CRMP1 Dihydropyrimidinase-related protein 1, Bos taurus [E1BER6]

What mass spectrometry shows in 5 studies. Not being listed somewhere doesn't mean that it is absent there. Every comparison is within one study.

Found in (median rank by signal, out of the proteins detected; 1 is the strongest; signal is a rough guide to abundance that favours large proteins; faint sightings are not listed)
- cerebral cortex: rank 65 of 1200 (1 study)
- arcuate nucleus: rank 150 of 4300 (1 study)
- vitreous humor: rank 210 of 1200 (1 study)
- anterior pituitary: rank 460 of 3800 (1 study)

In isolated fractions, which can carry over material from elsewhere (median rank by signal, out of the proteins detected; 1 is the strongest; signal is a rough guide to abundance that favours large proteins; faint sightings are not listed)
- vitreous humor, extracellular vesicles: rank 170 of 970 (1 study)
- rod outer segments, membranes: rank 370 of 2900 (1 study)